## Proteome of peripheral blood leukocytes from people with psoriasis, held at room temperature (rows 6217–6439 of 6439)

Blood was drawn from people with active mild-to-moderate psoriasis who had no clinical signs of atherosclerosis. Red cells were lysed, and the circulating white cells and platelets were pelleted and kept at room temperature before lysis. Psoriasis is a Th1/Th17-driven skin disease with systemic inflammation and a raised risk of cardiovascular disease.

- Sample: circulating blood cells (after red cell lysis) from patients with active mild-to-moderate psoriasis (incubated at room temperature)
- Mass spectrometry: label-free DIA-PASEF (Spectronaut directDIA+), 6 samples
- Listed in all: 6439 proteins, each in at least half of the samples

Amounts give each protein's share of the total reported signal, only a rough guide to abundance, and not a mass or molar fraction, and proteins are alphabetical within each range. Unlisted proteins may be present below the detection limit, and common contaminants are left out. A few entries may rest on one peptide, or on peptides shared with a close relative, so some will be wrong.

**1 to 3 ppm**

| gene name | name |
| --- | --- |
| ABCC4 | ATP-binding cassette sub-family C member 4 |
| ADAT2 | tRNA-specific adenosine deaminase 2 |
| ANGEL2 | Protein angel homolog 2 |
| ATP8B1 | Phospholipid-transporting ATPase IC |
| ATXN7 | Ataxin-7 |
| BTBD9 | BTB/POZ domain-containing protein 9 |
| C1orf174 | UPF0688 protein C1orf174 |
| C1QC | Complement C1q subcomponent subunit C |
| C2orf49 | Ashwin |
| CACTIN | Splicing factor Cactin |
| CBX8 | Chromobox protein homolog 8 |
| CCDC51 | Mitochondrial potassium channel |
| CD79B | B-cell antigen receptor complex-associated protein beta chain |
| CDK19 | Cyclin-dependent kinase 19 |
| CEP128 | Centrosomal protein of 128 kDa |
| CEP63 | Centrosomal protein of 63 kDa |
| CETN2 | Centrin-2 |
| CHD8 | Chromodomain-helicase-DNA-binding protein 8 |
| CISD3 | CDGSH iron-sulfur domain-containing protein 3, mitochondrial |
| CLN3 | Battenin |
| CMSS1 | Protein CMSS1 |
| CNOT11 | CCR4-NOT transcription complex subunit 11 |
| COIL | Coilin |
| CPEB4 | Cytoplasmic polyadenylation element-binding protein 4 |
| DAPK1 | Death-associated protein kinase 1 |
| DAXX | Death domain-associated protein 6 |
| DCAF16 | DDB1- and CUL4-associated factor 16 |
| DCP1B | mRNA-decapping enzyme 1B |
| DCUN1D4 | DCN1-like protein 4 |
| DDX10 | Probable ATP-dependent RNA helicase DDX10 |
| DEPDC5 | GATOR1 complex protein DEPDC5 |
| DES | Desmin |
| DIPK2A | Divergent protein kinase domain 2A |
| DTNA | Dystrobrevin alpha |
| DTX2 | Probable E3 ubiquitin-protein ligase DTX2 |
| EFNB1 | Ephrin-B1 |
| EPN2 | Epsin-2 |
| ERCC6 | Chimeric ERCC6-PGBD3 protein |
| ERO1B | ERO1-like protein beta |
| ESRRA | Steroid hormone receptor ERR1 |
| EXOC3L4 | Exocyst complex component 3-like protein 4 |
| F12 | Coagulation factor XII |
| FCGR2B | Low affinity immunoglobulin gamma Fc region receptor II-b |
| FMO4 | Dimethylaniline monooxygenase [N-oxide-forming] 4 |
| FRAT2/FRAT1 | GSK-3-binding protein FRAT2 |
| FURIN | Furin |
| FUT11 | GDP-fucose protein O-fucosyltransferase 4 |
| GAMT | Guanidinoacetate N-methyltransferase |
| GANC | Neutral alpha-glucosidase C |
| GINS1 | DNA replication complex GINS protein PSF1 |
| GTPBP3 | 5-taurinomethyluridine-[tRNA] synthase subunit GTPB3, mitochondrial |
| HAUS6 | HAUS augmin-like complex subunit 6 |
| HAVCR2 | Hepatitis A virus cellular receptor 2 |
| HECA | Headcase protein homolog |
| HERC3 | Probable E3 ubiquitin-protein ligase HERC3 |
| IFI44L | Interferon-induced protein 44-like |
| INIP | SOSS complex subunit C |
| IRF8 | Interferon regulatory factor 8 |
| ITFG2 | KICSTOR complex protein ITFG2 |
| KIF3A | Kinesin-like protein KIF3A |
| KLHDC4 | Kelch domain-containing protein 4 |
| L3MBTL3 | Lethal(3)malignant brain tumor-like protein 3 |
| LGALS7 | Galectin-7 |
| LHFPL2 | LHFPL tetraspan subfamily member 2 protein |
| LMBRD1 | Lysosomal cobalamin transport escort protein LMBD1 |
| LMF2 | Lipase maturation factor 2 |
| LRP10 | Low-density lipoprotein receptor-related protein 10 |
| MAP1A | Microtubule-associated protein 1A |
| MAP4K5 | Mitogen-activated protein kinase kinase kinase kinase 5 |
| MED11 | Mediator of RNA polymerase II transcription subunit 11 |
| MEGF10 | Multiple epidermal growth factor-like domains protein 10 |
| MFSD6 | Major facilitator superfamily domain-containing protein 6 |
| MFSD9 | Major facilitator superfamily domain-containing protein 9 |
| MINPP1 | Multiple inositol polyphosphate phosphatase 1 |
| MMP1 | Interstitial collagenase |
| MPZL1 | Myelin protein zero-like protein 1 |
| MRPS30 | Large ribosomal subunit protein mL65 |
| MRPS33 | Small ribosomal subunit protein mS33 |
| MTF2 | Metal-response element-binding transcription factor 2 |
| MTX3 | Metaxin-3 |
| MXRA7 | Matrix-remodeling-associated protein 7 |
| NAGPA | N-acetylglucosamine-1-phosphodiester alpha-N-acetylglucosaminidase |
| NECTIN2 | Nectin-2 |
| NME6 | Nucleoside diphosphate kinase 6 |
| NMNAT3 | Nicotinamide/nicotinic acid mononucleotide adenylyltransferase 3 |
| NOL8 | Nucleolar protein 8 |
| NUP42 | Nucleoporin NUP42 |
| PEAK3 | Protein PEAK3 |
| POLR2K | DNA-directed RNA polymerases I, II, and III subunit RPABC4 |
| POLR3D | DNA-directed RNA polymerase III subunit RPC4 |
| POP4 | Ribonuclease P protein subunit p29 |
| PPTC7 | Protein phosphatase PTC7 homolog |
| PRMT9 | Protein arginine N-methyltransferase 9 |
| PROK2 | Prokineticin-2 |
| PRR33 | Proline-rich protein 33 |
| PRR4 | Proline-rich protein 4 |
| RAD1 | Cell cycle checkpoint protein RAD1 |
| RANGRF | Ran guanine nucleotide release factor |
| RCAN1 | Calcipressin-1 |
| RHBDD1 | Rhomboid-related protein 4 |
| ROGDI | Protein rogdi homolog |
| RPS26/RPS26P11 | Small ribosomal subunit protein eS26 |
| RPS29 | Small ribosomal subunit protein uS14 |
| S100B | Protein S100-B |
| SAMD14 | Sterile alpha motif domain-containing protein 14 |
| SARG | Specifically androgen-regulated gene protein |
| SCARF1 | Scavenger receptor class F member 1 |
| SETD2 | Histone-lysine N-methyltransferase SETD2 |
| SIRT1 | protein acetyllysine N-acetyltransferase |
| SLC7A5 | Large neutral amino acids transporter small subunit 1 |
| SPECC1L | Cytospin-A |
| SS18L2 | SS18-like protein 2 |
| TAF10 | Transcription initiation factor TFIID subunit 10 |
| TIMMDC1 | Complex I assembly factor TIMMDC1, mitochondrial |
| TMIGD2 | Transmembrane and immunoglobulin domain-containing protein 2 |
| TONSL | Tonsoku-like protein |
| TRAM1 | Translocating chain-associated membrane protein 1 |
| TSEN15 | tRNA splicing endonuclease subunit 15 |
| TUBB6 | Tubulin beta-6 chain |
| UBAC2 | Ubiquitin-associated domain-containing protein 2 |
| UBE2J2 | Ubiquitin-conjugating enzyme E2 J2 |
| UTP15 | U3 small nucleolar RNA-associated protein 15 homolog |
| ZNF106 | Zinc finger protein 106 |
| ZNF622 | Cytoplasmic 60S subunit biogenesis factor ZNF622 |
| ZNF740 | Zinc finger protein 740 |

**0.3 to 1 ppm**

| gene | description |
| --- | --- |
| A0A2R8Y3M9 | Group XIIA secretory phospholipase A2 |
| ABLIM3 | Actin-binding LIM protein 3 |
| AMZ2 | Archaemetzincin-2 |
| ANAPC5 | Anaphase-promoting complex subunit 5 |
| APOL1 | Apolipoprotein L1 |
| BOLA3 | BolA-like protein 3 |
| BPIFB1 | BPI fold-containing family B member 1 |
| C5orf22 | UPF0489 protein C5orf22 |
| C8A | Complement component C8 alpha chain |
| CCDC126 | Coiled-coil domain-containing protein 126 |
| CD28 | T-cell-specific surface glycoprotein CD28 |
| CD300E | CMRF35-like molecule 2 |
| CEP192 | Centrosomal protein of 192 kDa |
| CLASRP | CLK4-associating serine/arginine rich protein |
| CLEC2L | C-type lectin domain family 2 member L |
| CLN6 | CLN6 transmembrane ER protein |
| CNOT6 | CCR4-NOT transcription complex subunit 6 |
| COA5 | Cytochrome c oxidase assembly factor 5 |
| CRIP2 | Cysteine-rich protein 2 |
| DCAF13 | DDB1- and CUL4-associated factor 13 |
| DCN | Decorin |
| DHX37 | Probable ATP-dependent RNA helicase DHX37 |
| DMBT1 | Scavenger receptor cysteine-rich domain-containing protein DMBT1 |
| ELOF1 | Transcription elongation factor 1 homolog |
| EPOR | Erythropoietin receptor |
| ESF1 | ESF1 homolog |
| FAM151B | Protein FAM151B |
| FAM76A | Protein FAM76A |
| FLT3LG | Fms-related tyrosine kinase 3 ligand |
| GATM | Glycine amidinotransferase, mitochondrial |
| GPR180 | Integral membrane protein GPR180 |
| GTF2E2 | Transcription initiation factor IIE subunit beta |
| GXYLT1 | Glucoside xylosyltransferase 1 |
| HGD | Homogentisate 1,2-dioxygenase |
| IFNGR1 | Interferon gamma receptor 1 |
| ITPR3 | Inositol 1,4,5-trisphosphate-gated calcium channel ITPR3 |
| KANSL1 | KAT8 regulatory NSL complex subunit 1 |
| KIF21A | Kinesin-like protein KIF21A |
| LAMC1 | Laminin subunit gamma-1 |
| LBH | Protein LBH |
| LIN9 | Protein lin-9 homolog |
| LOXHD1 | Lipoxygenase homology domain-containing protein 1 |
| MBD3 | Methyl-CpG-binding domain protein 3 |
| MFAP3 | Microfibril-associated glycoprotein 3 |
| MGA | MAX gene-associated protein |
| MRPL40 | Large ribosomal subunit protein mL40 |
| MRPS6 | Small ribosomal subunit protein bS6m |
| MTPAP | Poly(A) RNA polymerase, mitochondrial |
| MYO1H | Unconventional myosin-Ih |
| NCOA4 | Nuclear receptor coactivator 4 |
| NNMT | Nicotinamide N-methyltransferase |
| NOC4L | Nucleolar complex protein 4 homolog |
| NSRP1 | Nuclear speckle splicing regulatory protein 1 |
| OLIG1 | Oligodendrocyte transcription factor 1 |
| PAM | Peptidyl-glycine alpha-amidating monooxygenase |
| PASK | PAS domain-containing serine/threonine-protein kinase |
| PCGF6 | Polycomb group RING finger protein 6 |
| PIGR | Polymeric immunoglobulin receptor |
| PLEKHM2 | Pleckstrin homology domain-containing family M member 2 |
| POLR3E | DNA-directed RNA polymerase III subunit RPC5 |
| PPIP5K1 | Inositol hexakisphosphate and diphosphoinositol-pentakisphosphate kinase 1 |
| RBMXL1 | RNA binding motif protein, X-linked-like-1 |
| RCN2 | Reticulocalbin-2 |
| RFXANK | DNA-binding protein RFXANK |
| RIF1 | Telomere-associated protein RIF1 |
| RILPL1 | RILP-like protein 1 |
| ROMO1 | Reactive oxygen species modulator 1 |
| SBNO2 | Protein strawberry notch homolog 2 |
| SENP8 | Sentrin-specific protease 8 |
| SH2B2 | SH2B adapter protein 2 |
| SH3PXD2A | SH3 and PX domain-containing protein 2A |
| SIT1 | Signaling threshold-regulating transmembrane adapter 1 |
| SLA2 | Src-like-adapter 2 |
| SLC41A3 | Solute carrier family 41 member 3 |
| SMAD1 | Mothers against decapentaplegic homolog 1 |
| SP4 | Transcription factor Sp4 |
| SPP2 | Secreted phosphoprotein 24 |
| ST8SIA2 | Alpha-2,8-sialyltransferase 8B |
| TAMM41 | Phosphatidate cytidylyltransferase, mitochondrial |
| TDRD3 | Tudor domain-containing protein 3 |
| TDRP | Testis development-related protein |
| TFDP1 | Transcription factor Dp-1 |
| TMCC2 | Transmembrane and coiled-coil domains protein 2 |
| TMEM59 | Transmembrane protein 59 |
| TNRC6C | Trinucleotide repeat containing adaptor 6C |
| TOP1MT | DNA topoisomerase I |
| TYROBP | TYRO protein tyrosine kinase-binding protein |
| UBR3 | E3 ubiquitin-protein ligase UBR3 |
| VIL1 | Villin-1 |
| WDR36 | WD repeat-containing protein 36 |
| WDR46 | WD repeat-containing protein 46 |
| WRN | Bifunctional 3'-5' exonuclease/ATP-dependent helicase WRN |
| YAF2 | YY1-associated factor 2 |
| ZMYM3 | Zinc finger MYM-type protein 3 |
| ZNF548 | Zinc finger protein 548 |
| ZNG1A | Zn regulated GTPase metalloprotein activator 1A |
| ZNRF1 | RING-type E3 ubiquitin transferase |

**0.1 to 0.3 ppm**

| symbol | protein name |
| --- | --- |
| C19orf47 | Uncharacterized protein C19orf47 |